Title: Rattus norvegicus DNA mismatch repair protein (Msh3) [A0ABK0LER1]

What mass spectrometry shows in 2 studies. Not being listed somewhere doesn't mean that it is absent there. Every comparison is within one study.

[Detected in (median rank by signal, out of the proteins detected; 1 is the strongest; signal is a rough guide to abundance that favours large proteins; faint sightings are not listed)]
- heart primordium	rank 3200 of 7200 (1 study)
- primitive heart tube	rank 3600 of 7100 (1 study)
- INS-1E cells	rank 6000 of 10000 (1 study)

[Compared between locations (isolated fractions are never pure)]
- membrane fraction vs total lysate [Rattus norvegicus INS-1E cells]: 1.5× higher (n=3)